Title: Solanum lycopersicum PAD1 Proteasome subunit alpha type-7 [O24030]

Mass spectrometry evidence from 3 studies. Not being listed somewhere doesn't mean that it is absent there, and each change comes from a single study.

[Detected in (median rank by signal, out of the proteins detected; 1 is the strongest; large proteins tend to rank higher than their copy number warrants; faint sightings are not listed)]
stamen	no. 880 of 2100 (1 study)
leaf	no. 1100 of 2100 (1 study)

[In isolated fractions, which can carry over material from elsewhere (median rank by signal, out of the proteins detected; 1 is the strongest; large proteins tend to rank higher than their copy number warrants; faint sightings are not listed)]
phloem exudate	no. 310 of 1900 (1 study)